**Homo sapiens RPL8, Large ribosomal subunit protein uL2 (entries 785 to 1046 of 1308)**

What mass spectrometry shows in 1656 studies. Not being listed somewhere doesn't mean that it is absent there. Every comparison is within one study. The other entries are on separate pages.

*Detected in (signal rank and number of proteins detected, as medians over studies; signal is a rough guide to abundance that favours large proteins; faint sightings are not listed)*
hepatic progenitor cells | rank 840 of 3400 (1 study)
tumor interstitial fluid | rank 680 of 2200 (1 study)
kidney cortex | rank 810 of 3100 (3 studies, 130 to 1000)
femoral artery | rank 880 of 3600 (1 study)
SW1990 cells | rank 1200 of 7000 (1 study)
KM12L4a cells | rank 1100 of 5600 (1 study)
SNU-475 cells | rank 470 of 1000 (1 study)
MDA-MB-436 cells | rank 600 of 1600 (1 study)
carotid atherosclerotic plaque | rank 820 of 3000 (2 studies, 650 to 980)
circulating osteoprogenitor cells | rank 800 of 2900 (1 study)
gingival crevicular fluid (Homo sapiens with microbial community) | rank 740 of 2500 (1 study)
BeWo b30 cells | rank 950 of 4000 (1 study)
tumor-associated macrophages | rank 1100 of 4700 (2 studies, 510 to 1600)
BJ fibroblasts | rank 780 of 2500 (1 study)
PeTa cells | rank 950 of 3700 (1 study)
bile duct | rank 830 of 2800 (2 studies, 130 to 1500)
midbrain organoids | rank 1000 of 4400 (2 studies, 510 to 1600)
SiHa cells | rank 600 of 1400 (1 study)
right atrial appendage | rank 1000 of 3900 (1 study)
white matter | rank 960 of 3600 (3 studies, 460 to 2100)
ABC-1 cells | rank 930 of 3300 (1 study)
hippocampus | rank 1100 of 4200 (3 studies, 470 to 2300)
frontal cortex | rank 1000 of 3900 (4 studies, 470 to 2100)
sputum | rank 720 of 1900 (2 studies, 450 to 1000)
left ventricle | rank 1200 of 5000 (5 studies, 670 to 1600)
RT-112 cells | rank 840 of 2600 (2 studies, 210 to 1500)
intervertebral disc | rank 620 of 1400 (1 study)
prefrontal cortex | rank 1200 of 5000 (2 studies, 980 to 1400)
tear fluid | rank 920 of 3000 (5 studies, 850 to 1700)
cerebellum | rank 1000 of 3700 (4 studies, 320 to 2100)
SGBS preadipocytes | rank 870 of 2600 (1 study)
retina | rank 1100 of 4100 (2 studies)
colon submucosa/wall | rank 940 of 3000 (1 study)
blood neutrophils | rank 1100 of 3800 (9 studies, middle half 940 to 1400)
small intestine epithelium | rank 520 of 890 (1 study)
skeletal muscle | rank 920 of 2700 (11 studies, middle half 620 to 1200)
anus | rank 890 of 2600 (1 study)
embryoid bodies | rank 1500 of 7200 (1 study)
OCI-Ly1 cells | rank 1600 of 7900 (1 study)
dental pulp | rank 530 of 870 (1 study)
sperm | rank 1000 of 3300 (8 studies, middle half 950 to 1400)
kidney tubulointerstitium | rank 1500 of 6800 (1 study)
premotor cortex | rank 1100 of 3700 (1 study)
blood | rank 1100 of 3400 (1 study)
infrarenal aorta | rank 910 of 2300 (1 study)
iPSC-derived retinal pigment epithelium | rank 1600 of 7600 (1 study)
placenta | rank 760 of 1600 (3 studies, 690 to 1000)
kidney | rank 1000 of 2700 (10 studies, middle half 510 to 1200)
sural nerve | rank 600 of 920 (1 study)
VM-Cub-1 cells | rank 960 of 2400 (1 study)
nasal mucosa | rank 970 of 2400 (2 studies, 550 to 1400)
follicular fluid | rank 620 of 980 (1 study)
iris | rank 1100 of 2800 (1 study)
medulloblastoma | rank 1800 of 7700 (2 studies, 190 to 3400)
synovial membrane | rank 1700 of 7000 (1 study)
umbilical cord blood | rank 960 of 2200 (1 study)
bronchoalveolar lavage fluid | rank 1200 of 3300 (2 studies, 1000 to 1400)
mesangial cells | rank 1700 of 6800 (1 study)
ileal surface epithelium | rank 680 of 1100 (1 study)
dermal interstitial fluid | rank 760 of 1300 (1 study)
neutrophils | rank 1200 of 3100 (4 studies, 880 to 1700)
testis | rank 1300 of 3900 (2 studies, 690 to 2000)
peripheral blood leukocytes | rank 1400 of 4100 (1 study)
nasal secretions | rank 810 of 1400 (1 study)
PANC-1 and stellate cell co-culture | rank 1000 of 2200 (1 study)
pancreatic cancer cell lines | rank 1300 of 3500 (1 study)
upper respiratory tract swabs (Homo sapiens with Severe acute respiratory syndrome coronavirus 2) | rank 790 of 1200 (1 study)
dorsolateral prefrontal cortex | rank 1200 of 2800 (1 study)
bile | rank 1100 of 2000 (2 studies)
jejunal enterocytes | rank 1900 of 6200 (1 study)
monocyte-derived dendritic cells | rank 1100 of 2100 (1 study)
mammary xenograft tumor (Homo sapiens with Mus musculus) | rank 2200 of 8100 (1 study)
left ventricle myocardium | rank 1300 of 2800 (1 study)
pancreatic tumor stroma | rank 1100 of 1900 (1 study)
jejunal mucosa | rank 2100 of 6400 (1 study)
ocular surface | rank 1100 of 1600 (1 study)
K029A cells | rank 2200 of 6600 (1 study)
SUIT-2.028 cells | rank 1100 of 1700 (1 study)
urine | rank 1300 of 2300 (1 study)
oocytes | rank 1200 of 1900 (1 study)
dental plaque (microbial community with Homo sapiens) | rank 1400 of 2500 (1 study)
motor cortex | rank 1600 of 3000 (1 study)
temporal artery | rank 1900 of 4200 (1 study)
SW1710 cells | rank 1500 of 2500 (1 study)
HFF cells infected with parasites (Toxoplasma gondii with Homo sapiens) | rank 1900 of 4000 (1 study)
occipital cortex | rank 1800 of 3800 (1 study)
trigeminal ganglion | rank 1400 of 2300 (1 study)
medulla oblongata | rank 1700 of 2900 (1 study)
pleura | rank 2300 of 5500 (1 study)
temporal lobe | rank 2000 of 3800 (1 study)
LM2 cells | rank 2800 of 7400 (1 study)
epidermis of skin equivalent | rank 2000 of 3700 (1 study)
parietal cortex | rank 2100 of 3700 (1 study)
glioblastoma tumor | rank 2100 of 3100 (1 study)
occipital artery | rank 2400 of 4200 (1 study)
Flp-In T-REx 293 cells | rank 5400 of 8300 (1 study)

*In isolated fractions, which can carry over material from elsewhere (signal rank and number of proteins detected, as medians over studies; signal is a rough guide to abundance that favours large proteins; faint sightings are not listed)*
HEK293 cells, polysome fractions 11-20 | rank 10 of 2300 (1 study)
melanoma cells, 60S ribosomal subunits | rank 3 of 200 (1 study)
HEK293 cells, polysome fractions 9-10 | rank 26 of 2900 (1 study)
H1299 cells, nuclear inclusions | rank 28 of 3300 (1 study)
NGP cells, plasma membrane | rank 37 of 5500 (1 study)
melanoma cells, 80S monosomes | rank 8 of 250 (1 study)
HEK293T cells, microsomes | rank 43 of 6400 (1 study)
Huh7 cells, polysomes | rank 17 of 990 (1 study)
PNT2 cells, membranes | rank 31 of 3000 (1 study)
melanoma cells, 40S ribosomal subunits | rank 14 of 460 (1 study)
SK-OV-3 cells, extracellular vesicles | rank 25 of 1200 (1 study)
HEK293F cells, sucrose cushion pellet | rank 33 of 2000 (1 study)
fibroblasts, ribosomes | rank 16 of 400 (1 study)
engineered vascular tissue, ECM-enriched extract (guanidine) | rank 76 of 7800 (1 study)
Expi293F cells, ribosomes | rank 18 of 410 (1 study)
virions (Zaire ebolavirus with Homo sapiens) | rank 54 of 3300 (1 study)
Huh7 cells, polysomes (Homo sapiens with Poliovirus) | rank 30 of 990 (1 study)
myoblasts, membranes | rank 56 of 3000 (1 study)
rhabdomyosarcoma cells, membranes | rank 77 of 4500 (1 study)
MRC-5 cells, membranes | rank 62 of 2800 (1 study)
foreskin fibroblasts, cytoplasm | rank 93 of 5900 (1 study)
Huh7 cells, polysomes (Homo sapiens with Dengue virus) | rank 37 of 880 (1 study)
MDA-MB-231 cells, nucleus | rank 87 of 4600 (1 study)
NCI-H358 tumoroids, extracellular matrix extract | rank 66 of 2500 (1 study)
16HBE14o- cells, microvesicles | rank 83 of 3800 (1 study)
umbilical vein endothelial cells, mitochondria (Homo sapiens with Acinetobacter baumannii) | rank 78 of 2600 (1 study)
SH-SY5Y cells, plasma membrane | rank 100 of 4600 (1 study)
IMR-90 cells, insoluble fraction | rank 130 of 7300 (1 study)
mammary epithelial cells, ribosomes | rank 47 of 880 (1 study)
HEK293 cells, Sarkosyl-soluble fraction | rank 93 of 3300 (1 study)
vascular smooth muscle cells, extracellular vesicles | rank 100 of 3900 (1 study)
IGR37 cells, insoluble secretome fraction | rank 34 of 420 (1 study)
U2OS cells, microtubule-enriched residue | rank 90 of 2800 (1 study)
MIA PaCa-2 cells, membranes | rank 83 of 2300 (1 study)
NBL-S cells, plasma membrane | rank 120 of 4800 (1 study)
HEK293 cells, exported nanoparticle-condensate complexes | rank 91 of 2500 (1 study)
K562 cells, extracellular vesicles | rank 76 of 1700 (2 studies, 47 to 110)
HEK293 cells, extracellular vesicles | rank 51 of 770 (1 study)
glioblastoma cells, mitochondria-associated membranes | rank 160 of 7500 (1 study)
HEK293T cells, extracellular vesicles | rank 92 of 2300 (4 studies, 57 to 160)
fibroblasts, organelles | rank 160 of 6700 (1 study)
fibroblasts, organelles (Homo sapiens with Murine respirovirus) | rank 160 of 6700 (1 study)
Huh7 cells, cytoplasm | rank 150 of 5700 (1 study)
16HBE14o- cells, microvesicles (Homo sapiens with Mycobacteroides abscessus) | rank 140 of 4500 (1 study)
SK-BR-3 cells, membranes | rank 100 of 2500 (1 study)
BEAS-2B cells, cytoplasm | rank 130 of 3800 (1 study)
HEK293F cells, microsomes | rank 120 of 3500 (1 study)
endometrial tumor, extracellular vesicles | rank 64 of 900 (1 study)
kidney organoids, cellular fraction | rank 140 of 4100 (1 study)
NB-EBC1 cells, plasma membrane | rank 150 of 5000 (1 study)
RPE-1 cells, cell-derived extracellular matrix | rank 77 of 1200 (1 study)
NLF cells, plasma membrane | rank 150 of 4300 (1 study)
Huh7 cells, polysomes (Homo sapiens with Zika virus) | rank 70 of 960 (1 study)
umbilical vein endothelial cells, mitochondria | rank 120 of 2900 (1 study)
IMR-5 cells, plasma membrane | rank 150 of 4500 (1 study)
HEK293T cells, virus-like particles | rank 22 of 93 (1 study)
cardiac progenitor cells, extracellular vesicles | rank 70 of 880 (1 study)
NCCIT cells, membranes | rank 140 of 3400 (1 study)
BLaER1 cells, chromatin | rank 170 of 4800 (1 study)
HEK293 cells, nucleoplasm | rank 150 of 3700 (2 studies, 64 to 230)
KU812 cells, RNA-binding proteome | rank 91 of 1400 (1 study)
HEK293T cells, SDS-insoluble fraction | rank 42 of 280 (1 study)
KE-37 cells, centrosomes | rank 140 of 3000 (1 study)
fetal cortex cerebroids, soluble ECM fraction | rank 140 of 2800 (1 study)
MDA-MB-231 cells, cytosol | rank 170 of 4200 (1 study)
activated naive B cells, membranes | rank 45 of 290 (1 study)
U-87 MG cells, histones | rank 48 of 320 (1 study)
MDA-MB-231 cells, membranes | rank 180 of 4300 (1 study)
iPSC-derived cardiac fibroblast matrix, decellularized extracellular matrix | rank 210 of 5700 (1 study)
HCT116 cells, membranes | rank 160 of 3100 (2 studies, 150 to 170)
HEK293F cells, cytoplasm | rank 220 of 5700 (1 study)
U2OS cells, nucleus | rank 140 of 2300 (2 studies, 63 to 220)
HEK293F cells, cytosol | rank 160 of 2900 (1 study)
neuroblastoma tumoroids, culture medium | rank 100 of 1200 (1 study)
AC16 cells, extracellular vesicles | rank 140 of 2000 (1 study)
SW1353 cells, ribosomes | rank 58 of 360 (1 study)
kidney organoids, extracellular matrix | rank 190 of 3500 (1 study)
lung, insoluble fraction | rank 120 of 1400 (1 study)
HL-60 cells, nucleus | rank 130 of 1600 (2 studies, 45 to 210)
AGS cells, extracellular vesicles | rank 120 of 1400 (1 study)
ARPE-19 cells, early endosomes | rank 160 of 2600 (1 study)
engineered vascular tissue, soluble extract | rank 290 of 8100 (1 study)
fibroblasts, mitochondria-enriched membranes | rank 180 of 3100 (1 study)
HCT116 cells, extracellular vesicles | rank 140 of 1800 (1 study)
endothelial cells, soluble fraction | rank 79 of 530 (1 study)
HEK293T cells, FUS droplets | rank 170 of 2400 (1 study)
Caco-2 cells, membranes | rank 180 of 2600 (1 study)
HIPEC cells, extracellular vesicles (Homo sapiens with Human betaherpesvirus 5) | rank 170 of 2300 (1 study)
cingulate gyrus, sarkosyl-insoluble fraction | rank 120 of 1100 (1 study)
liver, microsomes | rank 240 of 3800 (1 study)
SUM159PT cells, lipid droplets | rank 96 of 620 (1 study)
ARH-77 cells, cell surface | rank 190 of 2500 (1 study)
KG-1a cells, SMA-resistant membranes | rank 200 of 2700 (1 study)
coronary artery endothelial cells, nucleus | rank 130 of 1200 (1 study)
AGS cells, extracellular vesicles (Homo sapiens with Helicobacter pylori) | rank 160 of 1600 (1 study)
breast cancer bone metastatic cells, Dact1 condensates | rank 130 of 1100 (1 study)
Jurkat cells, extracellular vesicles | rank 220 of 3100 (2 studies, 210 to 230)
LoVo cells, extracellular vesicles | rank 180 of 2000 (1 study)
BEAS-2B cells, nucleus | rank 240 of 3600 (1 study)
apoptotic bodies, extracellular vesicles | rank 190 of 2200 (1 study)
SK-N-AS cells, plasma membrane | rank 260 of 4400 (1 study)
foreskin fibroblasts, nucleus | rank 270 of 4500 (1 study)
A549 cells, nucleus | rank 160 of 1500 (1 study)
PLB-985 cells, extracellular vesicles (Homo sapiens with Aspergillus fumigatus) | rank 160 of 1500 (1 study)
metastatic melanoma tissue, extracellular vesicles | rank 330 of 6000 (1 study)
RL95-2 cells, extracellular vesicles | rank 160 of 1400 (1 study)
activated naive B cells, cytoplasm | rank 100 of 560 (1 study)
induced pluripotent stem cells, mitochondria-enriched membranes | rank 250 of 3300 (1 study)
PLB-985 cells, extracellular vesicles | rank 170 of 1500 (1 study)
HT-29 cells, extracellular vesicles | rank 210 of 2300 (1 study)
U937 cells, culture medium | rank 200 of 2100 (1 study)
MCF-7 cells, extracellular vesicles | rank 210 of 2100 (3 studies, 86 to 560)
stomach, ultrafiltrate below 10 kDa | rank 190 of 1700 (1 study)
SW480 cells, extracellular vesicles | rank 200 of 2000 (1 study)
ARPE-19 cells, late endosomes | rank 220 of 2400 (1 study)
THP-1 macrophages, lipid droplets | rank 180 of 1600 (1 study)
iPSC-derived motor neurons, synaptosomes | rank 260 of 3300 (1 study)
MM.1S cells, cell surface | rank 260 of 2900 (1 study)
16HBE14o- cells, extracellular vesicles | rank 140 of 830 (1 study)
RPE1 cells, DNA-protein cross-links | rank 220 of 2200 (1 study)
BEL-1 cells, cell surface | rank 240 of 2300 (1 study)
HEK293 cells, mitochondria | rank 280 of 3100 (6 studies, 260 to 500)
liver, low-speed pellet | rank 300 of 3600 (1 study)
SH-SY5Y cells, cell surface | rank 240 of 2300 (1 study)
U2OS cells, mitochondria-enriched membranes | rank 320 of 3900 (1 study)
SK-N-BE(2)-C cells, plasma membrane | rank 360 of 4900 (1 study)
KBM-7 cells, chromatin | rank 290 of 3200 (1 study)
T24 cells, extracellular matrix | rank 150 of 880 (1 study)
cerebral cortex, microvessels | rank 400 of 6100 (1 study)
pancreatic cancer stem cells, culture medium | rank 190 of 1400 (1 study)
COLO 205 cells, extracellular vesicles | rank 240 of 2100 (1 study)
Kelly cells, plasma membrane | rank 300 of 3400 (1 study)
HAP1 cells, mitochondria | rank 270 of 2700 (1 study)
colorectal cancer cell lines, culture medium | rank 340 of 4100 (1 study)
OE21 cells, culture medium | rank 180 of 1200 (1 study)
substantia nigra, neuromelanin granules | rank 220 of 1800 (1 study)
UM-UC-3 cells, extracellular matrix | rank 140 of 650 (1 study)
K562 cells, mitochondria insoluble fraction | rank 280 of 2700 (1 study)
endothelial cells, extracellular vesicles | rank 180 of 1100 (1 study)
MEG-01 cells, secretome | rank 260 of 2300 (1 study)
HEK293T cells, polyG inclusions | rank 120 of 520 (1 study)
HaCaT cells, culture medium | rank 190 of 1300 (1 study)
LAPC-4 cells, extracellular vesicles | rank 410 of 5600 (1 study)
T-47D cells, extracellular vesicles | rank 140 of 690 (1 study)
HEK293T cells, mitoribosomes | rank 130 of 580 (1 study)
frontal cortex, sarkosyl-insoluble fraction | rank 250 of 2100 (1 study)
HIPEC cells, extracellular vesicles | rank 260 of 2200 (1 study)
iPSC-derived astrocytes, extracellular vesicles (Homo sapiens with JC polyomavirus) | rank 340 of 3600 (1 study)
MDA-MB-231 cells, extracellular vesicles | rank 250 of 2000 (4 studies, 80 to 600)
L363 cells, cell surface | rank 310 of 3000 (1 study)
brain microvascular endothelial cells, extracellular vesicles | rank 270 of 2200 (2 studies, 200 to 340)
HCT116 cells, mitochondria | rank 250 of 1900 (2 studies, 240 to 260)
fibroblasts, nucleus (Homo sapiens with Murine respirovirus) | rank 480 of 6600 (1 study)
HEK293 cells, cytosol | rank 350 of 3500 (1 study)
K562 cells, mitochondria soluble fraction | rank 270 of 2200 (1 study)
fibroblasts, nucleus | rank 480 of 6600 (1 study)
neuroblastoma xenograft, plasma membrane | rank 390 of 4300 (1 study)
lung fibroblasts, extracellular matrix | rank 180 of 850 (1 study)
ARPE-19 cells, extracellular vesicles | rank 260 of 1700 (1 study)
AMO-1 cells, cell surface | rank 320 of 2600 (3 studies, 280 to 500)
RT4 cells, amyloid fraction | rank 230 of 1300 (1 study)
iPSC-derived cortical neurons, insoluble fraction | rank 360 of 3200 (1 study)
SU-DHL-5 cells, chromatin | rank 370 of 3400 (1 study)
HEK293F cells, nucleus | rank 460 of 5100 (1 study)
pancreatic cancer cells, culture medium | rank 230 of 1300 (1 study)
virions (Human betaherpesvirus 5 with Homo sapiens) | rank 310 of 2300 (2 studies, 300 to 320)